# Uncharacterized protein (MPRIP), Bos taurus

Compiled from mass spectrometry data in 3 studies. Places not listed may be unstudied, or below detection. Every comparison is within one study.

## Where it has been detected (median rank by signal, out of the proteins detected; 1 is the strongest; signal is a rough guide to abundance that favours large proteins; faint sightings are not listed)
• anterior pituitary; rank 1600 of 3800 (1 study)
• granulosa cells; rank 2300 of 4100 (1 study)
• testis; rank 2500 of 4400 (1 study)